# Streptomyces coelicolor SCO4186 (UPF0256 protein SCO4186)

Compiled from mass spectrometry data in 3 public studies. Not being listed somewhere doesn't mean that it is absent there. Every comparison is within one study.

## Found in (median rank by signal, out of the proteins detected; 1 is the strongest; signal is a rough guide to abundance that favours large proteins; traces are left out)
• cultured cells  rank 760 of 1800 (2 studies, 520 to 1000)

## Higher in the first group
• strain 2H1I vs wild type [Streptomyces coelicolor colonies grown on SFM agar]: 16-fold (n=3)
• strain 9H1A vs wild type [Streptomyces coelicolor colonies grown on SFM agar]: 22-fold (n=3)